## Luc7-like protein 3 (Luc7l3) in Mus musculus (entries 1 to 184 of 368)

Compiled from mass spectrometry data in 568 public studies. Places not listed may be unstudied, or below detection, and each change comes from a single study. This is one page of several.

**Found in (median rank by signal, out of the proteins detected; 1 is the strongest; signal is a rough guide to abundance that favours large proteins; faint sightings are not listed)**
fetal liver HSPCs; no. 370 of 3800 (1 study)
NSC-34 cells; no. 490 of 6300 (1 study)
N9 microglia; no. 590 of 6300 (1 study)
embryo head; no. 660 of 7400 (1 study)
ML-1 cells; no. 670 of 7000 (1 study)
MH22a cells; no. 660 of 6300 (1 study)
lung adenocarcinoma cells; no. 620 of 5500 (1 study)
dentate gyrus granule cell layer; no. 550 of 3700 (1 study)
B16 cells; no. 690 of 5600 (1 study)
Th2 cells; no. 790 of 7200 (2 studies, 540 to 1000)
B16-F10 cells; no. 800 of 7400 (1 study)
neural retina; no. 770 of 6200 (2 studies, 620 to 930)
mast cells; no. 820 of 6600 (1 study)
bone marrow inflammatory monocytes; no. 840 of 6700 (1 study)
posterior presomitic mesoderm; no. 900 of 7400 (1 study)
corpus callosum; no. 700 of 4500 (1 study)
spermatocytes; no. 890 of 7000 (1 study)
tendon; no. 510 of 2300 (1 study)
lymph node T cells; no. 900 of 7000 (1 study)
cortical astrocytes; no. 920 of 6500 (1 study)
anterior presomitic mesoderm; no. 1000 of 7500 (1 study)
neural stem cells; no. 730 of 4000 (3 studies, 520 to 1200)
hematopoietic stem cells; no. 830 of 5100 (2 studies, 350 to 1300)
LLC cells; no. 860 of 5500 (1 study)
spinal cord neural stem cells; no. 860 of 5400 (1 study)
colon epithelium (Mus musculus with Citrobacter rodentium); no. 940 of 6300 (1 study)
E0771 cells; no. 920 of 6000 (1 study)
neural progenitor cells; no. 580 of 2400 (3 studies, 570 to 1200)
CD4+ T cells; no. 950 of 6100 (9 studies, middle half 810 to 1100)
Pfa1 cells; no. 780 of 4100 (1 study)
B cells; no. 970 of 6000 (3 studies, 520 to 2000)
fibroblasts; no. 1000 of 6400 (2 studies, 560 to 1400)
leukemia stem cells; no. 980 of 6100 (2 studies, 680 to 1300)
blood progenitor cells; no. 1100 of 8300 (1 study)
somites; no. 1100 of 7500 (1 study)
kidney medullary cells; no. 850 of 4200 (1 study)
cone photoreceptors; no. 440 of 1100 (1 study)
round spermatids; no. 1000 of 6100 (2 studies, 960 to 1100)
RAW264.7 cells (Mus musculus with Streptococcus suis); no. 710 of 2800 (1 study)
Hoxb8 progenitor cells; no. 930 of 4800 (1 study)
CGR8 cells; no. 1000 of 6000 (1 study)
muscle stem cells; no. 1000 of 5900 (2 studies, 1000 to 1100)
AML12 cells; no. 880 of 4100 (3 studies, 730 to 1400)
activated splenocytes; no. 990 of 5000 (1 study)
T cells; no. 1000 of 5100 (4 studies, 580 to 1200)
bone marrow pro/pre-B cells; no. 910 of 4200 (1 study)
rod photoreceptors; no. 460 of 1100 (1 study)
spleen B cells; no. 1100 of 5900 (2 studies, 1000 to 1200)
CD8+ T cells; no. 1200 of 6500 (15 studies, middle half 940 to 1300)
head; no. 1100 of 5800 (1 study)
spinal cord stem cell cultures; no. 1000 of 4900 (1 study)
Neuro-2a cells; no. 1100 of 5200 (4 studies, 950 to 1800)
embryo; no. 1100 of 5700 (1 study)
hematopoietic progenitor cells; no. 1200 of 6600 (1 study)
retina; no. 990 of 4400 (13 studies, middle half 850 to 1000)
Hoxb8-FL cells; no. 760 of 2600 (1 study)
forebrain; no. 1300 of 7600 (1 study)
IMG microglial cells; no. 1300 of 7700 (2 studies, 1200 to 1400)
Ba/F3 cells; no. 1100 of 4900 (3 studies, 1000 to 2300)
neocortex; no. 1100 of 5100 (1 study)
embryonic stem cells; no. 1100 of 4900 (26 studies, middle half 940 to 1400)
skin fibroblasts; no. 1200 of 5400 (1 study)
preCFU-E bone marrow progenitors; no. 1100 of 4400 (1 study)
naive CD4+ T cells; no. 950 of 3500 (4 studies, 850 to 1200)
lineage-negative bone marrow cells; no. 1000 of 4000 (1 study)
pre-B cells; no. 890 of 3000 (2 studies, 890 to 900)
cortical GFP-negative cells; no. 1000 of 3900 (2 studies, 930 to 1100)
mIMCD-3 cells; no. 1200 of 5100 (2 studies, 1000 to 1300)
cortical neurons (Mus musculus with West Nile virus); no. 1100 of 4800 (1 study)
MutuDC cells; no. 1300 of 6400 (1 study)
naive CD8+ T cells; no. 1100 of 4700 (2 studies, 1100 to 1200)
gastruloids; no. 1200 of 5000 (1 study)
preMegE bone marrow progenitors; no. 1100 of 4200 (1 study)
cortical neurons; no. 1300 of 5800 (6 studies, 760 to 1900)
cortical projection neurons; no. 640 of 1400 (1 study)
Hepa 1-6 cells; no. 1300 of 6100 (2 studies, 720 to 1900)
microglia; no. 1300 of 6000 (9 studies, middle half 1000 to 1500)
hepatoma cells; no. 1600 of 8600 (1 study)
cardiac outflow tract; no. 1400 of 6200 (1 study)
spinal cord macrophages; no. 1600 of 8400 (1 study)
pancreatic cancer cells; no. 1500 of 7100 (1 study)
spermatogonia; no. 1400 of 5900 (2 studies, 900 to 1900)
hippocampal CA pyramidal cell layer; no. 1100 of 3800 (1 study)
pancreatic cancer organoids; no. 1300 of 5100 (1 study)
CLU177 cells; no. 1200 of 4100 (1 study)
LM3 cells; no. 1400 of 5800 (1 study)
monocytic MDSCs; no. 790 of 1900 (1 study)
embryonic cerebral cortex; no. 1400 of 6200 (2 studies, 980 to 1900)
spleen; no. 1600 of 7000 (10 studies, middle half 1300 to 2000)
alveolar type 2 cells; no. 1100 of 3700 (1 study)
spleen T cells; no. 1100 of 3300 (1 study)
natural killer cells; no. 1300 of 4600 (2 studies, 1200 to 1300)
cytotoxic T cells; no. 1500 of 6600 (5 studies, 1300 to 2000)
intestinal organoids; no. 1300 of 4600 (3 studies, 990 to 2500)
Th17 cells; no. 1300 of 4600 (2 studies, 600 to 2000)
femur; no. 1500 of 6200 (1 study)
cancer-associated fibroblasts; no. 1400 of 5500 (1 study)
hepatocytes; no. 1400 of 5300 (4 studies, 760 to 2500)
activated B cells; no. 1700 of 7800 (2 studies, 1400 to 2100)
pluripotent stem cells; no. 1600 of 7000 (1 study)
LSK hematopoietic stem and progenitor cells; no. 770 of 1500 (1 study)
glomerular endothelial cells; no. 1200 of 4000 (1 study)
KP-1 cells; no. 1200 of 3600 (1 study)
pelvis; no. 1500 of 6100 (1 study)
iKras PDAC cells; no. 1400 of 5100 (1 study)
colon epithelial cells; no. 1500 of 5800 (4 studies, 800 to 2500)
tail tendon; no. 980 of 2300 (1 study)
NCU10K cells; no. 1200 of 3600 (1 study)
bone marrow neutrophils; no. 1300 of 4000 (3 studies, 1100 to 1500)
splenic red pulp macrophages; no. 1700 of 6400 (1 study)
BV-2 cells; no. 1600 of 6100 (4 studies, 740 to 2400)
TtT/GF cells; no. 930 of 2000 (1 study)
striatum; no. 1900 of 7800 (3 studies, 1900 to 2200)
diaphragm; no. 1700 of 6100 (1 study)
induced regulatory T cells; no. 1300 of 3800 (1 study)
mammary tumor cells; no. 1100 of 2800 (2 studies, 650 to 1600)
intestine; no. 1900 of 7600 (3 studies, 1200 to 2500)
reprogrammed hepatocytes; no. 1300 of 3800 (1 study)
peritoneal exudate cells; no. 1500 of 4700 (1 study)
primary myoblasts; no. 1600 of 5000 (2 studies, 1500 to 1600)
RAW264.7 cells; no. 1500 of 4900 (5 studies, 590 to 2500)
MEF cells; no. 1600 of 5100 (1 study)
AML cells; no. 1700 of 5600 (1 study)
lung tumor; no. 1600 of 5000 (2 studies, 930 to 2200)
lung neutrophils; no. 1400 of 4000 (2 studies)
Paneth cells; no. 1500 of 4600 (1 study)
muscle satellite cells; no. 1200 of 2700 (1 study)
Y1 cells; no. 1300 of 3400 (1 study)
ovary; no. 1900 of 6900 (2 studies, 1800 to 1900)
T-cell blasts; no. 1500 of 4100 (1 study)
immortalized bone marrow-derived macrophages; no. 1500 of 4400 (5 studies, 850 to 2500)
cerebellum; no. 1600 of 5000 (6 studies, 1300 to 2700)
NIH-3T3 cells; no. 1600 of 4900 (7 studies, 760 to 2700)
Paneth cells (Mus musculus with Salmonella enterica); no. 1600 of 4600 (1 study)
KPK cells; no. 1400 of 3700 (1 study)
embryonic fibroblasts; no. 1600 of 5000 (25 studies, middle half 1000 to 2100)
splenic CD4+ T cells; no. 950 of 1700 (1 study)
bEnd.3 cells; no. 1700 of 5300 (2 studies, 1600 to 1800)
blood basophils; no. 1400 of 3700 (1 study)
glomerulus; no. 1800 of 6100 (3 studies, 1800 to 2300)
bone marrow monocytes; no. 1500 of 4100 (1 study)
bone marrow; no. 1900 of 6200 (3 studies, 1500 to 2000)
GT1-7 cells; no. 1600 of 4200 (1 study)
peritoneal macrophages; no. 2000 of 6800 (1 study)
forearm bone; no. 1900 of 6400 (1 study)
neuroblastoma tumor; no. 2200 of 8200 (2 studies, 1000 to 3400)
pancreas; no. 2100 of 7400 (2 studies, 1900 to 2200)
testis; no. 2000 of 6600 (6 studies, 890 to 4500)
γδT17 cells; no. 1900 of 6100 (1 study)
immortalized macrophages; no. 1700 of 4900 (1 study)
peritoneal mast cells; no. 1700 of 4700 (1 study)
lung fibroblasts; no. 2100 of 7100 (1 study)
MPC3 cells; no. 1300 of 2500 (1 study)
granulosa cells; no. 1400 of 3200 (1 study)
gonadal white adipocytes; no. 2200 of 7600 (1 study)
astrocytes; no. 2100 of 6800 (2 studies, 1700 to 2500)
activated CD4+ T cells; no. 1700 of 4600 (2 studies, 1700 to 1800)
stomach; no. 2200 of 7700 (3 studies, 2000 to 2400)
CT26 cells; no. 1200 of 2100 (1 study)
large intestine; no. 2200 of 7300 (1 study)
lung tumor-derived cells; no. 1100 of 1800 (1 study)
Hoxb8-derived neutrophils; no. 1600 of 3900 (1 study)
small cell lung cancer cells; no. 2000 of 5700 (1 study)
calvarial osteoblasts; no. 1800 of 4800 (1 study)
pancreatic islets; no. 2000 of 5900 (5 studies, 1400 to 2600)
cortical cultures (Mus musculus with Human alphaherpesvirus 1); no. 1700 of 4100 (1 study)
mesangial cells; no. 1600 of 3500 (1 study)
inhibitory forebrain neurons; no. 1600 of 3800 (1 study)
ileum; no. 2100 of 6100 (1 study)
blood myeloid cells; no. 2100 of 6000 (1 study)
mini-oocytes; no. 2100 of 6000 (1 study)
thymus; no. 2400 of 7900 (2 studies, 2300 to 2600)
synovial fluid cells; no. 1500 of 3100 (1 study)
kidney abscess (Mus musculus with Staphylococcus aureus); no. 1300 of 2100 (1 study)
thalamus; no. 2600 of 8800 (1 study)
jejunum; no. 2000 of 5400 (3 studies, 1900 to 2400)
brain endothelial cells; no. 2000 of 4900 (4 studies, 1200 to 2500)
distal colon; no. 2200 of 6000 (1 study)
paw skin; no. 2300 of 6900 (2 studies, 2300 to 2400)
Pfa1 embryonic fibroblasts; no. 1200 of 1900 (1 study)
oocytes and preimplantation embryos; no. 1500 of 2600 (1 study)
forebrain excitatory neurons; no. 1900 of 4700 (1 study)
liver-recruited macrophages; no. 1900 of 4600 (1 study)
podocytes; no. 1700 of 3500 (1 study)